Equus caballus Elongin-C (ELOC) [A0A9L0R2Z6]

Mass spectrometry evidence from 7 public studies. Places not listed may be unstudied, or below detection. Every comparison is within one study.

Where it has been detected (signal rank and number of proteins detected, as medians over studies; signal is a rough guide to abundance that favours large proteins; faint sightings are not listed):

- left atrium | no. 390 of 3100 (3 studies, 240 to 520)
- left ventricle | no. 470 of 3600 (2 studies, 360 to 570)
- right ventricle | no. 580 of 4600 (1 study)
- right atrium | no. 550 of 3900 (2 studies, 410 to 680)
- myofibroblasts | no. 980 of 3200 (1 study)
- endometrium | no. 1300 of 2000 (1 study)
- articular cartilage | no. 1700 of 3000 (1 study)
- superficial digital flexor tendon | no. 2600 of 4600 (1 study)
- deep digital flexor tendon | no. 2600 of 3900 (1 study)